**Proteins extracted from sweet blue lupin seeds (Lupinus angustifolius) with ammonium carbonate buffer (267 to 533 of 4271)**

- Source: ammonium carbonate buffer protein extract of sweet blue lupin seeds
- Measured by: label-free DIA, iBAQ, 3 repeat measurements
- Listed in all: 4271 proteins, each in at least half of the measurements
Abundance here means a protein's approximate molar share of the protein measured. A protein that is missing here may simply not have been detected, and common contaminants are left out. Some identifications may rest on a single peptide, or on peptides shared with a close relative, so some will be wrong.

| rank | symbol | protein | amount (ppm) |
| --- | --- | --- | --- |
| 267 | TanjilG_31768 | Uncharacterized protein | 230 |
| 268 | TanjilG_28591 | UBC core domain-containing protein | 230 |
| 269 | TanjilG_26586 | 40S ribosomal protein S6 | 230 |
| 270 | TanjilG_16693 | 30S ribosomal protein S3, chloroplastic | 230 |
| 271 | TanjilG_00673 | 40S ribosomal protein S4 | 230 |
| 272 | TanjilG_16298 | Phospholipase D | 220 |
| 273 | TanjilG_23548 | Thaumatin-like protein | 220 |
| 274 | TanjilG_17682 | Uncharacterized protein | 220 |
| 275 | TanjilG_19755 | Uncharacterized protein | 220 |
| 276 | TanjilG_27423 | J domain-containing protein | 220 |
| 277 | TanjilG_22962 | Proteasome subunit beta | 220 |
| 278 | TanjilG_04724 | Phytocyanin domain-containing protein | 220 |
| 279 | TanjilG_19437 | Inhibitor I9 domain-containing protein | 220 |
| 280 | TanjilG_00030 | Malic enzyme | 220 |
| 281 | TanjilG_27256 | S-(hydroxymethyl)glutathione dehydrogenase | 220 |
| 282 | TanjilG_31537 | Bet v I/Major latex protein domain-containing protein | 220 |
| 283 | TanjilG_06397 | Ferritin | 220 |
| 284 | TanjilG_18991 | Translation elongation factor EF1B beta/delta subunit guanine nucleotide exchange domain-containing protein | 220 |
| 285 | TanjilG_16324 | Ribosomal protein L37 | 210 |
| 286 | TanjilG_02383 | Eukaryotic translation initiation factor 5A | 210 |
| 287 | TanjilG_31221 | Vesicle-fusing ATPase | 210 |
| 288 | TanjilG_21558 | AAA+ ATPase domain-containing protein | 210 |
| 289 | TanjilG_21924 | Small ribosomal subunit protein uS5 | 210 |
| 290 | TanjilG_24090 | Isocitrate dehydrogenase | 210 |
| 291 | TanjilG_22907 | Plectin/eS10 N-terminal domain-containing protein | 210 |
| 292 | TanjilG_17153 | Cupin type-1 domain-containing protein | 210 |
| 293 | TanjilG_20518 | Acireductone dioxygenase | 210 |
| 294 | TanjilG_15340 | UDP-glucose 4-epimerase | 210 |
| 295 | A0A1J7GA13 | Histone H4 | 210 |
| 296 | TanjilG_32235 | transaldolase | 210 |
| 297 | TanjilG_25666 | 40S ribosomal protein S17 | 200 |
| 298 | TanjilG_16406 | Peptidyl-prolyl cis-trans isomerase | 200 |
| 299 | TanjilG_16439 | Senescence domain-containing protein | 200 |
| 300 | TanjilG_17707 | Cytochrome c domain-containing protein | 200 |
| 301 | TanjilG_31244 | Cupin type-1 domain-containing protein | 200 |
| 302 | TanjilG_29226 | phosphoglucomutase (alpha-D-glucose-1,6-bisphosphate-dependent) | 200 |
| 303 | TanjilG_24857 | RuBisCO large subunit-binding protein subunit beta | 200 |
| 304 | TanjilG_27564 | Oleosin | 200 |
| 305 | TanjilG_27767 | STI1 domain-containing protein | 190 |
| 306 | TanjilG_10307 | alpha-mannosidase | 190 |
| 307 | TanjilG_24144 | Ribosomal protein | 190 |
| 308 | A0A1J7GVI3 | 60S ribosomal protein L37a | 190 |
| 309 | TanjilG_09508 | Cytosol aminopeptidase domain-containing protein | 190 |
| 310 | TanjilG_30666 | Aminopeptidase | 190 |
| 311 | TanjilG_03772 | Pectin acetylesterase | 190 |
| 312 | TanjilG_24656 | Proteasome alpha-type subunits domain-containing protein | 190 |
| 313 | TanjilG_08096 | 40S ribosomal protein S16 | 190 |
| 314 | TanjilG_14833 | Xylose isomerase | 190 |
| 315 | TanjilG_12162 | ERBB-3 BINDING PROTEIN 1 | 180 |
| 316 | TanjilG_31878 | Actin | 180 |
| 317 | TanjilG_03883 | Oleosin | 180 |
| 318 | TanjilG_23447 | NADP-dependent oxidoreductase domain-containing protein | 180 |
| 319 | TanjilG_31370 | Adenosylhomocysteinase | 180 |
| 320 | TanjilG_26323 | Eukaryotic translation initiation factor 5A | 180 |
| 321 | TanjilG_29808 | Uncharacterized protein | 180 |
| 322 | TanjilG_03682 | HTH cro/C1-type domain-containing protein | 180 |
| 323 | TanjilG_19743 | Small ribosomal subunit protein uS10 domain-containing protein | 180 |
| 324 | A0A1J7GDS8 | Small ribosomal subunit protein uS17 | 180 |
| 325 | TanjilG_24088 | UspA domain-containing protein | 180 |
| 326 | TanjilG_29573 | Water stress and hypersensitive response domain-containing protein | 180 |
| 327 | TanjilG_00938 | Uncharacterized protein | 180 |
| 328 | TanjilG_05135 | Aldose 1-epimerase | 170 |
| 329 | TanjilG_01122 | Proteasome subunit alpha type | 170 |
| 330 | TanjilG_13545 | Uncharacterized protein | 170 |
| 331 | TanjilG_15762 | Methylenetetrahydrofolate reductase | 170 |
| 332 | TanjilG_18519 | Oleosin | 170 |
| 333 | TanjilG_19945 | Ribosomal protein L35A | 170 |
| 334 | A0A394DQ08 | 40S ribosomal protein S21 | 170 |
| 335 | TanjilG_14636 | Large ribosomal subunit protein uL4 C-terminal domain-containing protein | 170 |
| 336 | A0A1J7HK98 | 60S ribosomal protein L23 | 170 |
| 337 | TanjilG_05221 | Proteasome subunit alpha type | 170 |
| 338 | TanjilG_14172 | Translation elongation factor EF1B beta/delta subunit guanine nucleotide exchange domain-containing protein | 170 |
| 339 | TanjilG_15332 | Glutathione peroxidase | 170 |
| 340 | TanjilG_03224 | Lactoylglutathione lyase | 170 |
| 341 | TanjilG_17640 | HMA domain-containing protein | 170 |
| 342 | TanjilG_08010 | Enoyl reductase (ER) domain-containing protein | 170 |
| 343 | TanjilG_12570 | Uncharacterized protein | 160 |
| 344 | TanjilG_07388 | Kunitz-type trypsin inhibitor-like 2 protein | 160 |
| 345 | TanjilG_04357 | CBS domain-containing protein | 160 |
| 346 | TanjilG_25845 | Ribosomal protein L15 | 160 |
| 347 | TanjilG_12953 | NAD(P)H-hydrate epimerase | 160 |
| 348 | TanjilG_09657 | Eukaryotic translation initiation factor 3 subunit I | 160 |
| 349 | TanjilG_14794 | Annexin | 160 |
| 350 | A0A4P1RRU9 | RNA-binding S4 domain-containing protein | 160 |
| 351 | chalcone isomerase-like 1 | Chalcone-flavonone isomerase family protein | 160 |
| 352 | TanjilG_04188 | Mitochondrial outer membrane protein porin of 34 kDa | 160 |
| 353 | TanjilG_33023 | Methanethiol oxidase | 160 |
| 354 | TanjilG_12157 | Dienelactone hydrolase domain-containing protein | 160 |
| 355 | TanjilG_16715 | Uncharacterized protein | 150 |
| 356 | TanjilG_12740 | UspA domain-containing protein | 150 |
| 357 | TanjilG_07723 | Uncharacterized protein | 150 |
| 358 | TanjilG_29429 | Glutamine synthetase | 150 |
| 359 | TanjilG_17689 | phosphopyruvate hydratase | 150 |
| 360 | TanjilG_03716 | 60S ribosomal protein L35 | 150 |
| 361 | TanjilG_16411 | Enoyl-[acyl-carrier-protein] reductase | 150 |
| 362 | TanjilG_12704 | Protein disulfide-isomerase | 150 |
| 363 | TanjilG_09221 | Ubiquitin-fold modifier 1 | 150 |
| 364 | TanjilG_17677 | Endoplasmin homolog | 150 |
| 365 | Q40107 | Aspartate aminotransferase | 150 |
| 366 | TanjilG_30920 | Glutathione reductase | 150 |
| 367 | TanjilG_03530 | Cupin type-1 domain-containing protein | 150 |
| 368 | CYN | Cyanate hydratase | 150 |
| 369 | TanjilG_32916 | Oleosin | 150 |
| 370 | TanjilG_29887 | UspA domain-containing protein | 140 |
| 371 | TanjilG_24114 | Fe2OG dioxygenase domain-containing protein | 140 |
| 372 | TanjilG_02429 | Calnexin homolog | 140 |
| 373 | TanjilG_05080 | SHSP domain-containing protein | 140 |
| 374 | TanjilG_33025 | Adenosylhomocysteinase | 140 |
| 375 | TanjilG_14538 | Sucrose synthase | 140 |
| 376 | TanjilG_29063 | aminobutyraldehyde dehydrogenase | 140 |
| 377 | TanjilG_05853 | Ribosomal protein eL8/eL30/eS12/Gadd45 domain-containing protein | 140 |
| 378 | TanjilG_12639 | 14-3-3 domain-containing protein | 140 |
| 379 | TanjilG_19543 | Tubulin alpha chain | 140 |
| 380 | TanjilG_29846 | ARM repeat superfamily protein | 140 |
| 381 | TanjilG_03979 | 60S ribosomal protein L3 | 140 |
| 382 | TanjilG_27675 | ACB domain-containing protein | 140 |
| 383 | TanjilG_25652 | NAD(P)H dehydrogenase (quinone) | 140 |
| 384 | TanjilG_05098 | HMG box domain-containing protein | 140 |
| 385 | TanjilG_13267 | Clp R domain-containing protein | 140 |
| 386 | TanjilG_06398 | Ferritin | 140 |
| 387 | TanjilG_04805 | Proteasome subunit alpha type | 140 |
| 388 | TanjilG_28444 | Uncharacterized protein | 140 |
| 389 | TanjilG_30811 | Triosephosphate isomerase | 130 |
| 390 | TanjilG_31350 | Ribosomal protein L32e | 130 |
| 391 | TanjilG_22311 | Peptidase A1 domain-containing protein | 130 |
| 392 | TanjilG_23833 | Delta-1-pyrroline-5-carboxylate synthase | 130 |
| 393 | TanjilG_21526 | Superoxide dismutase | 130 |
| 394 | TanjilG_18197 | Phospholipase D | 130 |
| 395 | TanjilG_11559 | Calnexin | 130 |
| 396 | TanjilG_27860 | KOW domain-containing protein | 130 |
| 397 | TanjilG_10088 | 40S ribosomal protein S15 | 130 |
| 398 | TanjilG_17751 | Large ribosomal subunit protein eL14 domain-containing protein | 130 |
| 399 | TanjilG_08011 | KOW domain-containing protein | 130 |
| 400 | TanjilG_06392 | Macrophage migration inhibitory factor | 130 |
| 401 | A0A1J7I2I3 | Small ribosomal subunit protein uS17 | 130 |
| 402 | TanjilG_02559 | Elongation factor 1-alpha | 130 |
| 403 | TanjilG_31464 | Large ribosomal subunit protein uL15/eL18 domain-containing protein | 130 |
| 404 | A0A1J7IPY8 | AAA+ ATPase domain-containing protein | 130 |
| 405 | TanjilG_20484 | monodehydroascorbate reductase (NADH) | 130 |
| 406 | TanjilG_12125 | Alpha-galactosidase | 130 |
| 407 | TanjilG_29804 | Heme-binding protein 2-like | 130 |
| 408 | TanjilG_04282 | Histone H2A | 130 |
| 409 | TanjilG_11912 | Alpha-1,4 glucan phosphorylase | 130 |
| 410 | A0A4P1R7L0 | Ubiquitin thioesterase OTU | 130 |
| 411 | TanjilG_07929 | Proteasome subunit beta | 130 |
| 412 | TanjilG_21849 | UDP-arabinopyranose mutase | 120 |
| 413 | TanjilG_04885 | Reticulon-like protein | 120 |
| 414 | TanjilG_16838 | Ribonuclease | 120 |
| 415 | TanjilG_18743 | Enoyl reductase (ER) domain-containing protein | 120 |
| 416 | TanjilG_07892 | GTP-binding nuclear protein | 120 |
| 417 | TanjilG_22706 | Malate dehydrogenase | 120 |
| 418 | TanjilG_22696 | phosphoenolpyruvate carboxylase | 120 |
| 419 | TanjilG_21932 | alpha,alpha-trehalose-phosphate synthase (UDP-forming) | 120 |
| 420 | TanjilG_18006 | Glutathione peroxidase | 120 |
| 421 | TanjilG_08230 | SCP2 domain-containing protein | 120 |
| 422 | TanjilG_18598 | Peptidyl-prolyl cis-trans isomerase | 120 |
| 423 | TanjilG_10942 | Thioredoxin-like protein Clot | 120 |
| 424 | TanjilG_15184 | malate dehydrogenase | 120 |
| 425 | TanjilG_29827 | E2 ubiquitin-conjugating enzyme | 120 |
| 426 | TanjilG_15824 | ATP synthase subunit beta | 120 |
| 427 | TanjilG_01482 | Small ribosomal subunit protein uS7 domain-containing protein | 120 |
| 428 | TanjilG_30975 | Alpha-galactosidase | 120 |
| 429 | TanjilG_03571 | Carboxypeptidase | 120 |
| 430 | TanjilG_24462 | AAA+ ATPase domain-containing protein | 120 |
| 431 | TanjilG_22968 | Small ribosomal subunit protein eS1 | 120 |
| 432 | TanjilG_21416 | VOC domain-containing protein | 120 |
| 433 | TanjilG_33022 | Large ribosomal subunit protein uL18 C-terminal eukaryotes domain-containing protein | 120 |
| 434 | TanjilG_27172 | Cystatin domain-containing protein | 110 |
| 435 | TanjilG_15007 | Histidine kinase/HSP90-like ATPase domain-containing protein | 110 |
| 436 | TanjilG_21069 | Annexin | 110 |
| 437 | TanjilG_32836 | Transmembrane protein | 110 |
| 438 | TanjilG_11688 | 26S proteasome non-ATPase regulatory subunit 2 homolog | 110 |
| 439 | TanjilG_00167 | SGNH hydrolase-type esterase domain-containing protein | 110 |
| 440 | TanjilG_13381 | Cytosol aminopeptidase domain-containing protein | 110 |
| 441 | TanjilG_16110 | Eukaryotic translation initiation factor 3 subunit J | 110 |
| 442 | TanjilG_07387 | Uncharacterized protein | 110 |
| 443 | TanjilG_17192 | Uncharacterized protein | 110 |
| 444 | TanjilG_11590 | Pyruvate kinase | 110 |
| 445 | TanjilG_17422 | WIT1/2 N-terminal helical bundle domain-containing protein | 110 |
| 446 | TanjilG_06113 | T-complex protein 1 subunit delta | 110 |
| 447 | TanjilG_24010 | Signal peptidase complex catalytic subunit SEC11 | 110 |
| 448 | TanjilG_00513 | 60S acidic ribosomal protein P1 | 110 |
| 449 | TanjilG_00827 | red chlorophyll catabolite reductase | 110 |
| 450 | TanjilG_12181 | SHSP domain-containing protein | 110 |
| 451 | TanjilG_20427 | CCT-theta | 110 |
| 452 | TanjilG_16686 | Strictosidine synthase conserved region domain-containing protein | 110 |
| 453 | TanjilG_01232 | Peroxidase | 110 |
| 454 | TanjilG_23397 | EF-hand domain-containing protein | 110 |
| 455 | TanjilG_00374 | K Homology domain-containing protein | 110 |
| 456 | TanjilG_02419 | V-type proton ATPase catalytic subunit A | 110 |
| 457 | A0A1J7HMK9 | Ubiquitin-like domain-containing protein | 110 |
| 458 | TanjilG_00849 | Acetyl-CoA C-acetyltransferase | 110 |
| 459 | TanjilG_21897 | Uncharacterized protein | 110 |
| 460 | TanjilG_01026 | (S)-hydroxynitrile lyase | 110 |
| 461 | TanjilG_17800 | 14-3-3 domain-containing protein | 110 |
| 462 | TanjilG_18021 | Aconitate hydratase | 110 |
| 463 | TanjilG_17448 | RRM domain-containing protein | 110 |
| 464 | TanjilG_09212 | LysM domain-containing protein | 110 |
| 465 | TanjilG_31737 | Cystatin domain-containing protein | 110 |
| 466 | TanjilG_28803 | Phosphoglycerate kinase | 100 |
| 467 | TanjilG_02668 | SMP-30/Gluconolactonase/LRE-like region domain-containing protein | 100 |
| 468 | TanjilG_09054 | KOW domain-containing protein | 100 |
| 469 | TanjilG_02727 | Calreticulin | 100 |
| 470 | TanjilG_10463 | peptidylprolyl isomerase | 100 |
| 471 | TanjilG_20900 | Ferritin | 100 |
| 472 | TanjilG_24903 | FAS1 domain-containing protein | 100 |
| 473 | TanjilG_17115 | superoxide dismutase | 100 |
| 474 | TanjilG_12617 | Peptidase A1 domain-containing protein | 100 |
| 475 | TanjilG_09164 | Uncharacterized protein | 100 |
| 476 | TanjilG_25662 | Protein groES | 100 |
| 477 | TanjilG_14664 | RRM domain-containing protein | 100 |
| 478 | TanjilG_14749 | 18 kDa Sin3-associated polypeptide | 100 |
| 479 | TanjilG_18144 | Vacuolar protein sorting-associated protein 26A | 100 |
| 480 | TanjilG_18203 | Proteasome subunit alpha type | 100 |
| 481 | TanjilG_13762 | E2 ubiquitin-conjugating enzyme | 100 |
| 482 | TanjilG_07116 | Small ribosomal subunit protein uS3 | 100 |
| 483 | TanjilG_30552 | Glucose-6-phosphate isomerase | 100 |
| 484 | TanjilG_03213 | Superoxide dismutase | 97 |
| 485 | TanjilG_21083 | Ubiquitin carboxyl-terminal hydrolase | 97 |
| 486 | TanjilG_32242 | STI1 domain-containing protein | 97 |
| 487 | TanjilG_04097 | Uncharacterized protein | 96 |
| 488 | TanjilG_27645 | Glycine--tRNA ligase | 96 |
| 489 | TanjilG_21486 | AAA+ ATPase domain-containing protein | 96 |
| 490 | TanjilG_21889 | protein-serine/threonine phosphatase | 96 |
| 491 | TanjilG_33005 | Rubber elongation factor | 96 |
| 492 | TanjilG_23334 | Purple acid phosphatase | 96 |
| 493 | TanjilG_29279 | Cupin type-2 domain-containing protein | 96 |
| 494 | TanjilG_02944 | 6-phosphogluconate dehydrogenase NADP-binding domain-containing protein | 95 |
| 495 | A0A1J7I1T8 | Vacuolar proton pump subunit B | 95 |
| 496 | TanjilG_24487 | MPN domain-containing protein | 95 |
| 497 | TanjilG_07673 | Caffeoyl-CoA O-methyltransferase | 95 |
| 498 | TanjilG_01371 | X8 domain-containing protein | 94 |
| 499 | TanjilG_25705 | Uncharacterized protein | 94 |
| 500 | TanjilG_27526 | Proteasome subunit beta | 93 |
| 501 | TanjilG_14429 | NAD(P)-binding domain-containing protein | 93 |
| 502 | TanjilG_32354 | Bet v I/Major latex protein domain-containing protein | 93 |
| 503 | TanjilG_04279 | Triosephosphate isomerase | 93 |
| 504 | TanjilG_10024 | Pectinesterase | 93 |
| 505 | TanjilG_09580 | hydroxyacylglutathione hydrolase | 92 |
| 506 | TanjilG_00292 | 7,8-dihydroneopterin aldolase | 92 |
| 507 | TanjilG_07753 | Small ribosomal subunit protein uS10 domain-containing protein | 92 |
| 508 | TanjilG_10294 | Ricin B lectin domain-containing protein | 92 |
| 509 | TanjilG_28856 | Ribosomal protein L7/L12 C-terminal domain-containing protein | 92 |
| 510 | TanjilG_16272 | Stress-response A/B barrel domain-containing protein | 92 |
| 511 | TanjilG_31470 | Oleosin | 92 |
| 512 | TanjilG_15206 | protein-serine/threonine phosphatase | 91 |
| 513 | TanjilG_02880 | Uncharacterized protein | 91 |
| 514 | TanjilG_19786 | NECAP PHear domain-containing protein | 89 |
| 515 | TanjilG_08394 | 6-phosphogluconate dehydrogenase, decarboxylating | 88 |
| 516 | TanjilG_14802 | Serine hydroxymethyltransferase | 88 |
| 517 | TanjilG_07095 | 20 kDa chaperonin, chloroplastic | 88 |
| 518 | TanjilG_25557 | Large ribosomal subunit protein uL15/eL18 domain-containing protein | 88 |
| 519 | TanjilG_08984 | 3-hydroxyacyl-[acyl-carrier-protein] dehydratase | 87 |
| 520 | TanjilG_23272 | Pyruvate kinase | 87 |
| 521 | TanjilG_21396 | 60S ribosomal protein L27 | 87 |
| 522 | TanjilG_32668 | Alpha/beta hydrolase fold-3 domain-containing protein | 87 |
| 523 | TanjilG_19853 | PLAT domain-containing protein | 87 |
| 524 | TanjilG_18176 | Ig-like domain-containing protein | 87 |
| 525 | TanjilG_29135 | Uncharacterized protein | 87 |
| 526 | TanjilG_21124 | Isochorismatase-like domain-containing protein | 87 |
| 527 | TanjilG_15435 | protein disulfide-isomerase | 87 |
| 528 | TanjilG_10379 | glutathione transferase | 86 |
| 529 | TanjilG_32201 | Fructose-bisphosphate aldolase | 86 |
| 530 | TanjilG_17423 | Uncharacterized protein | 86 |
| 531 | TanjilG_18795 | SRP54-type proteins GTP-binding domain-containing protein | 86 |
| 532 | TanjilG_24222 | Glyceraldehyde-3-phosphate dehydrogenase | 86 |
| 533 | TanjilG_26536 | Bet v I/Major latex protein domain-containing protein | 86 |